FAM20A Pseudokinase FAM20A, Homo sapiens

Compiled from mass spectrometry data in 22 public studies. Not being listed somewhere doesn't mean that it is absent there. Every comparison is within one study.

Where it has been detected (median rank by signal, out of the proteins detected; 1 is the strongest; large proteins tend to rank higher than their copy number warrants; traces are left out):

- temporal lobe	rank 410 of 3800 (1 study)
- lens capsule	rank 380 of 680 (2 studies, 250 to 520)
- tear fluid	rank 1100 of 2700 (4 studies, 380 to 1900)
- craniopharyngioma	rank 2200 of 5300 (1 study)
- iPSC-derived macrophages	rank 3200 of 9100 (1 study)
- pleura	rank 2800 of 5500 (1 study)
- anterior lens capsule	rank 2900 of 5500 (1 study)
- liver	rank 2900 of 4900 (2 studies, 2100 to 3700)
- TT cells	rank 4600 of 8100 (1 study)
- kidney	rank 4400 of 6400 (1 study)
- metastatic pancreatic ductal adenocarcinoma tumor	rank 4600 of 7000 (1 study)

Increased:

- term vs second trimester gestation — extracellular vesicles isolated from human amniotic fluid — 4.7x (n=6)
- IFN-gamma vs untreated — concentrated conditioned medium of human bone marrow-derived multipotent stromal cells cultured in serum-free medium — 1.8x (n=4)
- CHIR99021 plus IFN-gamma vs untreated — concentrated conditioned medium of human bone marrow-derived multipotent stromal cells cultured in serum-free medium — 1.6x (n=4)
- hepatocellular carcinoma vs intrahepatic cholangiocarcinoma on normal liver — fresh-frozen tumour tissue from patients with liver or bile duct cancers — 3.2x (n=6)
- IFN-γ (24 h) vs no IFN-γ, both with negative control siRNA — human NCI-H1944 lung adenocarcinoma cells — 1.4x (n=3)

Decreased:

- iPSC 201B7 vs parental dermal fibroblasts — human induced pluripotent stem cells 201B7 vs human dermal fibroblasts HDF1388 in culture — quantified only in Fibroblasts (n=3)
- large cell neuroendocrine carcinoma vs adenocarcinoma — early-stage non-small cell lung cancer tumours — 1.3x (n=10)